Ptgr2 Prostaglandin reductase 2 in Rattus norvegicus [Q5BK81]

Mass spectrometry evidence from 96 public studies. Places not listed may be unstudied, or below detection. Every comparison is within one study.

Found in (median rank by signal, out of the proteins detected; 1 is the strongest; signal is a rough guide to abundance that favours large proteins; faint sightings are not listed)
left ventricle: rank 390 of 5400 (1 study)
left atrium: rank 500 of 5600 (1 study)
right atrium: rank 520 of 5700 (1 study)
right ventricle: rank 390 of 3200 (2 studies, 340 to 440)
heart ventricle: rank 330 of 2100 (1 study)
cerebellum molecular layer: rank 520 of 5100 (1 study)
cerebellar white matter: rank 520 of 4900 (1 study)
heart: rank 400 of 2100 (14 studies, middle half 390 to 490)
heart left ventricle: rank 500 of 3300 (5 studies, 330 to 660)
trigeminal ganglion: rank 690 of 4800 (1 study)
muscle: rank 390 of 1400 (1 study)
spermatids: rank 700 of 4200 (1 study)
intestinal fluid: rank 250 of 480 (1 study)
kidney: rank 720 of 4000 (6 studies, 650 to 920)
spermatocytes: rank 810 of 4300 (1 study)
ovary: rank 620 of 2400 (1 study)
submandibular gland: rank 880 of 4700 (1 study)
kidney tubules: rank 1000 of 5900 (1 study)
skeletal muscle: rank 690 of 2600 (2 studies, 540 to 830)
cerebrospinal fluid: rank 440 of 990 (1 study)
PC12 cells: rank 880 of 3600 (3 studies, 560 to 1800)
plantaris muscle: rank 500 of 1100 (1 study)
spinal cord: rank 1200 of 5500 (4 studies, 630 to 2100)
lung: rank 1200 of 5100 (3 studies, 1100 to 1500)
visual cortex: rank 730 of 1900 (1 study)
testis: rank 920 of 3000 (4 studies, 790 to 1400)
lateral septum: rank 1100 of 3800 (1 study)
cardiomyocytes: rank 1100 of 3500 (4 studies, 890 to 1200)
oligodendrocyte precursor cells: rank 1100 of 3400 (1 study)
frontal cortex: rank 1400 of 5800 (2 studies, 1200 to 1500)
urine: rank 800 of 1900 (1 study)
liver: rank 1000 of 3000 (12 studies, middle half 840 to 1300)
cultured neuronal cells: rank 1500 of 6300 (1 study)
hippocampus: rank 1300 of 4200 (10 studies, middle half 1200 to 1700)
neurointermediate lobe of pituitary: rank 1700 of 7400 (2 studies, 1500 to 1900)
brain: rank 1200 of 3200 (9 studies, middle half 1200 to 2000)
neocortex: rank 1300 of 3300 (1 study)
cerebral cortex: rank 1400 of 3900 (1 study)
primary hepatocytes: rank 1100 of 2200 (1 study)
prostate: rank 1400 of 3900 (1 study)
Sertoli cells: rank 1600 of 4400 (1 study)
cochlea: rank 1100 of 2000 (1 study)
NR8383 cells: rank 2000 of 6000 (1 study)
spleen: rank 1300 of 2600 (1 study)
glomerulus: rank 2000 of 6200 (1 study)
medial amygdala: rank 2000 of 4500 (1 study)
INS-1 cells: rank 2300 of 5000 (1 study)
cardiac fibroblasts: rank 1700 of 2800 (1 study)
thymus: rank 2000 of 3800 (1 study)
nucleus accumbens: rank 2700 of 5900 (2 studies, 2100 to 3200)
INS-1 832/13 cells: rank 2100 of 3200 (1 study)
bone marrow mesenchymal stromal cells: rank 3200 of 7300 (1 study)
atrial cardiomyocytes: rank 2500 of 4400 (1 study)
astrocytes: rank 2500 of 3700 (1 study)
cortical neurons: rank 2900 of 4700 (1 study)
primitive heart tube: rank 3800 of 7100 (1 study)
INS-1E cells: rank 4900 of 10000 (1 study)

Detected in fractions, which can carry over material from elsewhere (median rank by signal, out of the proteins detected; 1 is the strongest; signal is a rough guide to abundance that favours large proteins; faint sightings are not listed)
outer renal cortex, depleted of abundant proteins: rank 290 of 1500 (1 study)
juxtamedullary renal cortex, depleted of abundant proteins: rank 290 of 1500 (1 study)
frontal cortex, synaptosomes: rank 1700 of 6700 (1 study)
INS-1E cells, cytoplasm: rank 2000 of 6800 (1 study)

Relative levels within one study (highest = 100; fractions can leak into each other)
heart 100, skeletal muscle 53, kidney 43, liver 30, down to spleen 12
kidney 100, skeletal muscle 69, testis 66, lung 45
fractions of INS-1E cells: cytoplasm 100, whole 26, membranes 1

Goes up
membrane-enriched fraction of rat L6 myoblast cell line differentiated into myotubes | 3 days of differentiation vs undifferentiated myoblasts | 1.6-fold (n=3)
membrane-enriched fraction of rat L6 myoblast cell line differentiated into myotubes | 7-day myotubes vs undifferentiated myoblasts | 3-fold (n=3)

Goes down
colonic epithelial cells isolated from male Wistar Munich rats | bile acid diet (1% w/w, 10 days) vs control diet | 1.4-fold (n=5)
neonatal rat ventricular myocytes in culture | Tbx18 transduction vs GFP transduction | 2.2-fold (n=5)

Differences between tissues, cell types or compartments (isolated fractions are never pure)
Rattus norvegicus | cardiac fibroblasts vs cardiomyocytes | 2.5-fold lower (n=3)
Rattus norvegicus INS-1E cells | cytoplasm vs total lysate | 3-fold higher (n=3)
Rattus norvegicus INS-1E cells | membrane fraction vs total lysate | 26-fold lower (n=3)
Rattus norvegicus | kidney vs lung | 3-fold higher (n=8, technical repeats)
Rattus norvegicus | tubules vs glomeruli, after ex vivo perifusion | 3.6-fold higher (n=3)
heart tissue of rats | left atrium vs left ventricle | 1.7-fold lower (n=3)
Rattus norvegicus | lung vs kidney | 2.4-fold lower (n=4)
Rattus norvegicus | skeletal muscle vs liver, both fresh frozen | 2.8-fold higher (n=4)